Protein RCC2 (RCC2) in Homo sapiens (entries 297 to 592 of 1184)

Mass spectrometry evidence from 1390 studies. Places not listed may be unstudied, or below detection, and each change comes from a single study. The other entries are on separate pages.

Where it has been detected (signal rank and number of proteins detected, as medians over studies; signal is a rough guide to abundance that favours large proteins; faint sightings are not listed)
DLD-1 cells — rank 520 of 3800 (9 studies, middle half 440 to 580)
imBMEP-A cells — rank 500 of 3500 (1 study)
MUTZ-3 cells — rank 550 of 4200 (1 study)
pelvis bone marrow — rank 630 of 5500 (1 study)
Capan-2 cells — rank 420 of 2400 (3 studies, 400 to 420)
breast cell lines — rank 410 of 2300 (1 study)
U2OS cells — rank 600 of 5000 (19 studies, middle half 430 to 790)
H4 cells — rank 610 of 5100 (1 study)
colon organoids — rank 500 of 3300 (3 studies, 470 to 1100)
NCI-H1568 cells — rank 730 of 7200 (1 study)
NB1 cells — rank 790 of 8300 (2 studies, 530 to 1000)
H1299 cells — rank 750 of 7300 (3 studies, 670 to 940)
JJN-3 cells — rank 810 of 8400 (1 study)
1411H cells — rank 400 of 2100 (1 study)
cerebral organoids — rank 650 of 5400 (9 studies, middle half 340 to 710)
monocytes — rank 480 of 2900 (4 studies, 230 to 610)
prostate cancer cells — rank 810 of 8400 (2 studies, 550 to 1100)
ERα-CALUX cells — rank 610 of 4700 (1 study)
MFM223 and MDA-MB-231 cells — rank 740 of 6900 (1 study)
iPSC-derived myoblasts — rank 680 of 5700 (1 study)
SK-OV-3 cells — rank 600 of 4400 (4 studies, 410 to 640)
giant cell tumor of bone cells — rank 760 of 7000 (1 study)
hematopoietic stem cells — rank 540 of 3500 (1 study)
pluripotent stem cell-derived neurons — rank 590 of 4100 (1 study)
vertebra — rank 700 of 5700 (1 study)
Expi293F cells — rank 540 of 3400 (1 study)
UPMM3 cells — rank 520 of 3200 (1 study)
cultured breast cell line — rank 770 of 6900 (1 study)
Caco-2 cells (Homo sapiens with Severe acute respiratory syndrome coronavirus 2) — rank 660 of 5100 (4 studies, 460 to 830)
RH36 cells — rank 600 of 4300 (1 study)
NCH82 cells — rank 470 of 2600 (1 study)
HPAC cells — rank 460 of 2400 (3 studies, 400 to 630)
N/TERT keratinocytes — rank 640 of 4700 (1 study)
CD8+ CAR-T cells — rank 750 of 6400 (1 study)
H226 cells — rank 530 of 3100 (1 study)
CD4+ T cells — rank 680 of 5200 (4 studies, 350 to 820)
Patu-T cells — rank 500 of 2800 (1 study)
THP-1 macrophages — rank 670 of 4900 (7 studies, 240 to 1000)
NCI-H1975 cells — rank 710 of 5500 (2 studies, 680 to 740)
BT-549 cells — rank 740 of 5900 (4 studies, 410 to 980)
HCC38 cells — rank 300 of 960 (1 study)
lateral ganglionic eminence — rank 270 of 770 (1 study)
SK-MEL-2 cells — rank 780 of 6600 (1 study)
A549 cells (Homo sapiens with Human adenovirus C serotype 5) — rank 730 of 5600 (1 study)
iPSC-derived microglia — rank 780 of 6500 (3 studies, 580 to 980)
endometrium — rank 610 of 4000 (1 study)
CD3+ T cells — rank 540 of 3100 (1 study)
A431/CCKBR cells — rank 580 of 3500 (1 study)
ACHN cells — rank 570 of 3400 (1 study)
SUM159PT cells — rank 730 of 5600 (5 studies, 260 to 950)
H1792 cells — rank 530 of 2900 (1 study)
double-positive cells — rank 740 of 5800 (1 study)
urothelial tumor cells — rank 600 of 3700 (1 study)
LN-18 cells — rank 470 of 2300 (1 study)
Hs 578T cells — rank 740 of 5600 (2 studies, 550 to 940)
HK-2 cells — rank 670 of 4600 (2 studies, 430 to 920)
glioblastoma stem cells — rank 580 of 3400 (1 study)
PNT1A cells — rank 730 of 5300 (1 study)
epidermis — rank 480 of 2300 (3 studies, 420 to 1200)
colorectal cancer organoids — rank 680 of 4600 (4 studies, 320 to 910)
Huh7 cells — rank 840 of 6900 (13 studies, middle half 590 to 1100)
embryo — rank 350 of 1200 (1 study)
BPH1 cells — rank 400 of 1600 (1 study)
Calu-3 cells (Homo sapiens with Severe acute respiratory syndrome coronavirus 2) — rank 880 of 7400 (4 studies, 560 to 910)
epidermis of skin equivalent — rank 620 of 3700 (1 study)
pancreatic duct-like organoids — rank 730 of 5200 (2 studies, 440 to 1000)
kidney organoids — rank 630 of 3800 (2 studies, 450 to 820)
BT-20 cells — rank 800 of 6000 (2 studies, 670 to 920)
Caki-1 cells — rank 540 of 2800 (2 studies, 360 to 720)
EBC-1 cells — rank 720 of 5000 (2 studies, 530 to 920)
HPNE cells — rank 720 of 4900 (1 study)
RKO cells — rank 740 of 5200 (9 studies, middle half 670 to 1000)
dermal microvascular endothelial cells — rank 840 of 6700 (2 studies, 420 to 1300)
T cells — rank 630 of 3700 (7 studies, 410 to 870)
esophagus — rank 700 of 4600 (4 studies, 640 to 2100)
Huh-7 Lunet cells — rank 540 of 2700 (1 study)
WM-266-4 cells — rank 520 of 2500 (1 study)
HUVEC — rank 830 of 6300 (6 studies, 630 to 1100)
vertebra bone marrow — rank 780 of 5400 (1 study)
SeAx cells — rank 620 of 3500 (1 study)
brain microvascular endothelial cells — rank 740 of 4900 (5 studies, 480 to 1200)
SiHa cells (Homo sapiens with Human papillomavirus type 16) — rank 660 of 3900 (1 study)
mammary epithelial and breast cancer cell lines — rank 690 of 4300 (1 study)
metastatic pancreatic ductal adenocarcinoma tumor — rank 880 of 7000 (1 study)
endothelial cells — rank 700 of 4300 (1 study)
fibroblasts (Homo sapiens with Murine respirovirus) — rank 910 of 7300 (1 study)
Caki-2 cells — rank 490 of 2100 (2 studies, 400 to 580)
RPTEC/TERT1 cells — rank 620 of 3300 (2 studies, 560 to 680)
skin mast cells — rank 580 of 2900 (1 study)
RT-112 cells — rank 540 of 2600 (2 studies, 450 to 640)
ovarian carcinoma — rank 710 of 4400 (1 study)
A549 cells (Homo sapiens with Simian adenovirus Y25 with Severe acute respiratory syndrome coronavirus 2) — rank 860 of 6400 (1 study)
cortical plate — rank 550 of 2600 (1 study)
HEK293T cells (Homo sapiens with Human immunodeficiency virus 1) — rank 300 of 800 (1 study)
SW1710 cells — rank 540 of 2500 (1 study)
OE33 cells — rank 730 of 4600 (2 studies, 660 to 800)
LM2 cells — rank 940 of 7400 (1 study)
IMR-32 cells — rank 610 of 3200 (1 study)
OVCAR-3 cells — rank 940 of 7300 (3 studies, 750 to 1100)
Calu-3 cells — rank 950 of 7400 (2 studies, 900 to 1000)
UPMM2 cells — rank 600 of 3000 (1 study)
aortic endothelial cells — rank 860 of 6100 (2 studies, 800 to 920)
head and neck squamous cell carcinoma tumor — rank 1100 of 9200 (1 study)
A549 cells — rank 870 of 6200 (30 studies, middle half 780 to 1100)
lymphoblastoid cells — rank 670 of 3600 (2 studies, 500 to 840)
limbal epithelial stem cells — rank 710 of 4100 (1 study)
Huh7 xenograft tumor (Homo sapiens with Mus musculus) — rank 740 of 4400 (1 study)
brain endothelial cells — rank 1000 of 8500 (1 study)
LNCaP cells — rank 860 of 6000 (7 studies, 480 to 1500)
HCCLM3 cells — rank 850 of 5800 (1 study)
induced neurons — rank 860 of 5900 (5 studies, 760 to 1200)
neuroepithelial stem cells — rank 640 of 3200 (1 study)
conventional CD4+ T cells — rank 620 of 3000 (1 study)
HFE cells — rank 460 of 1700 (1 study)
induced regulatory T cells — rank 670 of 3500 (1 study)
WPMY-1 cells — rank 630 of 3100 (1 study)
HaCaT cells — rank 550 of 2300 (10 studies, middle half 490 to 590)
oral squamous cell carcinoma — rank 770 of 4600 (1 study)
medial ganglionic eminence — rank 320 of 760 (1 study)
ARPE-19 cells — rank 930 of 6600 (2 studies, 810 to 1000)
neurons — rank 870 of 5800 (1 study)
liver metastasis — rank 960 of 7000 (1 study)
A549 cells (Homo sapiens with Influenza B virus) — rank 840 of 5300 (1 study)
A-498 cells — rank 840 of 5300 (2 studies, 560 to 1100)
VL-17A cells — rank 900 of 6100 (1 study)
regulatory T cells — rank 640 of 3100 (1 study)
MO3.13 cells — rank 500 of 1800 (4 studies, 240 to 760)
BT12 cells — rank 570 of 2400 (1 study)
ES-2 cells — rank 820 of 4800 (1 study)
nasal mucosa — rank 740 of 4000 (1 study)
urothelial tumoroids — rank 730 of 3800 (1 study)
hTERT RPE-1 cells — rank 1000 of 7100 (3 studies, 730 to 1400)
143B cells — rank 800 of 4500 (1 study)
DKFZ-BT40 cells — rank 900 of 5600 (1 study)
low-grade serous ovarian cancer cells — rank 690 of 3400 (1 study)
enteroids — rank 950 of 6300 (1 study)
NUGC-4 cells — rank 580 of 2300 (1 study)
Panc-1 cells — rank 890 of 5600 (8 studies, middle half 750 to 1000)
Huh1 cells — rank 920 of 5900 (2 studies, 800 to 1000)
A549 cells (Homo sapiens with Influenza A virus) — rank 1000 of 7100 (4 studies, 710 to 2200)
iPSC-derived cardioids — rank 830 of 4600 (1 study)
HT-1080 cells — rank 870 of 5000 (5 studies, 590 to 1100)
MCF10A cells — rank 830 of 4500 (10 studies, middle half 660 to 1000)
intestine — rank 630 of 2600 (1 study)
OMM2.5 cells — rank 720 of 3400 (1 study)
CD8+ T cells — rank 640 of 2600 (3 studies, 330 to 1000)
bladder cancer cell lines — rank 870 of 4900 (1 study)
NCI-H2030 cells — rank 940 of 5600 (2 studies, 890 to 980)
HEK293T cells (Homo sapiens with Human immunodeficiency virus 2) — rank 360 of 820 (1 study)
NCI-H929 cells — rank 1200 of 8500 (1 study)
iPSC-derived astrocytes (Homo sapiens with JC polyomavirus) — rank 1100 of 7600 (1 study)
BT40 cells — rank 860 of 4600 (1 study)
kidney tubular epithelial cells — rank 1200 of 9200 (1 study)
EA.hy926 cells — rank 1100 of 7900 (2 studies, 980 to 1300)
adipose tissue mast cells — rank 690 of 3000 (1 study)
VM-Cub-1 cells — rank 620 of 2400 (1 study)
HepG2 cells — rank 980 of 5800 (21 studies, middle half 700 to 1400)
MDA-MB-415 cells — rank 810 of 4000 (1 study)
lung tumor — rank 880 of 4700 (5 studies, 500 to 2600)
SCC61 cells — rank 740 of 3300 (1 study)
HFFF-TERT fibroblasts (Homo sapiens with human cytomegalovirus) — rank 970 of 5800 (1 study)
PC-3 cells — rank 980 of 5800 (10 studies, middle half 810 to 1100)
endothelial colony forming cells — rank 1200 of 8300 (1 study)
rectal cancer — rank 820 of 4000 (1 study)
T24 cells — rank 850 of 4400 (4 studies, 600 to 1300)
CFPAC-1 cells — rank 600 of 2200 (2 studies, 560 to 640)
retinal pigment epithelium — rank 1100 of 7100 (1 study)
MDA-MB-231 cells — rank 860 of 4300 (38 studies, middle half 650 to 1100)
brain organoids (Homo sapiens with Oropouche virus) — rank 940 of 5200 (1 study)
oral squamous cell carcinoma tissue — rank 540 of 1700 (1 study)
activated CD4+ T cells — rank 780 of 3400 (1 study)
umbilical vein endothelial cells — rank 850 of 4100 (6 studies, 460 to 1700)
UMRC-2 cells — rank 650 of 2400 (1 study)
A549 cells (Homo sapiens with Severe acute respiratory syndrome coronavirus 2) — rank 850 of 4100 (4 studies, 370 to 1200)
HFE145 cells — rank 650 of 2400 (1 study)
fibroblasts — rank 1000 of 5700 (6 studies, 800 to 1500)
pancreatic neuroendocrine neoplasm — rank 1100 of 7000 (1 study)
DU145 cells — rank 1100 of 6200 (2 studies, 780 to 1300)
HPAF-II cells — rank 700 of 2700 (3 studies, 580 to 860)
BJ-5ta cells — rank 1100 of 6400 (1 study)
HFFF2 cells (Homo sapiens with Human betaherpesvirus 5) — rank 1100 of 6800 (1 study)
hCMEC/D3 cells — rank 1000 of 5500 (2 studies, 870 to 1100)
HCC827 cells — rank 910 of 4500 (2 studies, 600 to 1200)
HCC1937 cells — rank 870 of 4100 (1 study)
bronchial epithelial cells (Homo sapiens with Severe acute respiratory syndrome-related coronavirus) — rank 1000 of 5400 (1 study)
tumor pericytes — rank 1000 of 5600 (1 study)
monocyte-derived dendritic cells — rank 630 of 2100 (1 study)
microglia — rank 1200 of 7200 (1 study)
blood neutrophils — rank 810 of 3500 (10 studies, middle half 720 to 1400)
keratinocytes — rank 880 of 4100 (6 studies, 160 to 1400)
pericytes — rank 1100 of 6500 (1 study)
DKFZ-BT66 cells — rank 1000 of 5700 (1 study)
liver sinusoidal endothelial cells — rank 1100 of 6800 (1 study)
colorectal tumor — rank 880 of 4000 (5 studies, 590 to 1400)
iPSC-derived retinal pigment epithelium — rank 1200 of 7600 (1 study)
RMG-1 cells — rank 700 of 2500 (1 study)
lung endothelial cells — rank 1300 of 8500 (1 study)
spleen — rank 800 of 3200 (1 study)
internal thoracic artery endothelial cells — rank 770 of 3000 (1 study)
urothelial cells — rank 1200 of 7500 (1 study)
H1975 cells — rank 770 of 3000 (1 study)
lung microvascular endothelial cells — rank 950 of 4600 (1 study)
urothelial cells (Homo sapiens with BK polyomavirus) — rank 1200 of 7500 (1 study)
striatum — rank 410 of 840 (1 study)
NCI-H838 cells — rank 790 of 3100 (1 study)
GAMG cells — rank 1200 of 7000 (2 studies)
dorsal subventricular zone — rank 400 of 770 (1 study)
TT cells — rank 1300 of 8100 (1 study)
451Lu cells — rank 900 of 4000 (1 study)
endometrial organoids — rank 470 of 1100 (1 study)
maternal-fetal contact region — rank 500 of 1200 (1 study)
pancreatic ductal adenocarcinoma xenograft (Homo sapiens with Mus musculus) — rank 760 of 2800 (1 study)
kidney endothelial cells — rank 1300 of 8500 (1 study)
JSQ-3 cells — rank 830 of 3300 (1 study)
SK-BR-3 cells — rank 1100 of 5600 (3 studies, 1000 to 2200)
tumor interstitial fluid — rank 690 of 2200 (1 study)
lung — rank 1000 of 4700 (7 studies, 710 to 2200)
PL45 cells — rank 730 of 2500 (1 study)
BEAS-2B cells — rank 740 of 2500 (3 studies, 220 to 1300)
OMM2.3 cells — rank 850 of 3300 (1 study)
pleura — rank 1100 of 5500 (1 study)
iPSC-derived skeletal muscle cells — rank 510 of 1200 (1 study)
SF188 cells — rank 780 of 2800 (1 study)
frontal lobe — rank 810 of 3000 (1 study)
AsPC-1 cells — rank 950 of 4000 (3 studies, 930 to 1400)
breast tumor — rank 850 of 3200 (9 studies, middle half 680 to 1300)
OVCAR-8 cells — rank 1200 of 6000 (3 studies, 740 to 1800)
transplanted colon organoids — rank 1000 of 4700 (1 study)
pancreatic tumor epithelium — rank 850 of 3200 (1 study)
cardiac endothelial cells — rank 1400 of 8400 (1 study)
placenta — rank 600 of 1600 (1 study)
patient-derived tumoroids — rank 1200 of 6600 (1 study)
low-grade serous ovarian carcinoma cell lines — rank 1100 of 5500 (1 study)
bronchial epithelial cells — rank 1000 of 4600 (2 studies, 980 to 1100)
bronchial epithelial cells (Homo sapiens with Severe acute respiratory syndrome coronavirus 2) — rank 1100 of 5400 (1 study)
prostate cancer organoids — rank 1300 of 7100 (1 study)
cortical organoids — rank 1100 of 4900 (4 studies, 600 to 1300)
proximal tubular epithelial cells — rank 1200 of 6400 (1 study)
gastric tumor tissue immune cells — rank 630 of 1600 (1 study)
cardiac organoids — rank 1100 of 5200 (2 studies, 940 to 1300)
organotypic epidermis — rank 1300 of 6700 (1 study)
pancreatic tumor — rank 1100 of 5100 (4 studies, 680 to 1300)
MCF7-TR cells — rank 560 of 1300 (1 study)
2-cell embryo — rank 1200 of 6100 (1 study)
nasal epithelium ALI culture — rank 1000 of 4300 (1 study)
CD4+ CAR-T cells — rank 1100 of 5100 (1 study)
NCI-H292 cells — rank 720 of 2000 (1 study)
pancreatic ductal adenocarcinoma cells — rank 610 of 1400 (1 study)
liver endothelial cells — rank 1500 of 8400 (1 study)
HFFF-TERT fibroblasts — rank 1300 of 6900 (2 studies, 860 to 1800)
pericytes (Homo sapiens with Human immunodeficiency virus 1 with Severe acute respiratory syndrome coronavirus 2) — rank 1300 of 6500 (1 study)
Huh7 cells (Homo sapiens with SARS coronavirus) — rank 1300 of 6500 (1 study)
astrocytes (Homo sapiens with Human immunodeficiency virus 1 with Severe acute respiratory syndrome coronavirus 2) — rank 1200 of 5600 (1 study)
HMEC-1 cells — rank 940 of 3300 (1 study)
nasal epithelium ALI culture (Homo sapiens with Severe acute respiratory syndrome coronavirus 2) — rank 1100 of 4300 (1 study)
SQ20B cells — rank 930 of 3200 (1 study)
mesenchymal stem cells — rank 1300 of 6300 (3 studies, 1200 to 2200)
Huh7 cells (Homo sapiens with MERS coronavirus) — rank 1400 of 6900 (1 study)
SUIT-2 cells — rank 790 of 2300 (2 studies, 750 to 830)
OE19 cells — rank 950 of 3200 (1 study)
LS174T cells — rank 1100 of 4700 (2 studies, 500 to 1800)
T47D cells — rank 1100 of 4300 (8 studies, middle half 900 to 1200)
skin-derived mast cells — rank 1100 of 4100 (1 study)
pericytes (Homo sapiens with Severe acute respiratory syndrome coronavirus 2) — rank 1300 of 6500 (1 study)
astrocytes (Homo sapiens with Severe acute respiratory syndrome coronavirus 2) — rank 1300 of 5600 (1 study)
HFFF-TERT fibroblasts (Homo sapiens with Vaccinia virus) — rank 1400 of 6900 (2 studies, 810 to 2000)
monocyte-derived mature dendritic cells (Homo sapiens with Human alphaherpesvirus 1) — rank 1100 of 3900 (1 study)
HepAD38 cells — rank 1100 of 4400 (1 study)
Panc 10.05 cells — rank 1300 of 5500 (1 study)
coronary artery endothelial cells — rank 1100 of 3900 (4 studies, 600 to 1400)
C-33 A cells — rank 630 of 1400 (1 study)
mature monocyte-derived dendritic cells (Homo sapiens with human herpesvirus 1) — rank 1100 of 3800 (1 study)
aortic smooth muscle cells — rank 1200 of 5300 (1 study)
HGEK-16 gingival keratinocytes (Homo sapiens with Aggregatibacter aphrophilus) — rank 990 of 3300 (1 study)
Hs 766T cells — rank 850 of 2400 (2 studies, 820 to 870)
HFFF2 cells — rank 1400 of 6700 (1 study)
monocyte-derived mature dendritic cells (Homo sapiens with Human alphaherpesvirus 2) — rank 1100 of 3900 (1 study)
H292 cells — rank 710 of 1700 (1 study)
skin organoid epidermis — rank 1500 of 7100 (1 study)
HGEK-16 gingival keratinocytes — rank 970 of 3100 (1 study)
colorectal adenoma — rank 1300 of 5200 (2 studies, 850 to 1700)
LX-2 cells — rank 1500 of 7300 (2 studies, 830 to 2200)
HFFF-TERT fibroblasts (Homo sapiens with Human betaherpesvirus 5) — rank 1500 of 7000 (2 studies, 1200 to 1700)
skin — rank 1000 of 3400 (11 studies, middle half 830 to 1200)
monocyte-derived mature dendritic cells — rank 1100 of 3900 (1 study)
midbrain organoids — rank 1200 of 4400 (2 studies, 600 to 1700)
fibroblasts (Homo sapiens with human cytomegalovirus) — rank 1400 of 6600 (1 study)
ascending colon — rank 840 of 2300 (1 study)
iPSC-derived cardiomyocytes — rank 1400 of 6000 (7 studies, 110 to 3000)
jejunal enteroids — rank 1500 of 6700 (1 study)
teratoma — rank 1000 of 3400 (1 study)
cancer-associated fibroblasts — rank 1500 of 6700 (2 studies, 1200 to 1800)
SNU-387 cells — rank 1400 of 6300 (2 studies, 1300 to 1500)
stratum corneum — rank 1100 of 3500 (1 study)
3D bone model — rank 1000 of 3300 (1 study)
skull bone marrow — rank 1200 of 4300 (1 study)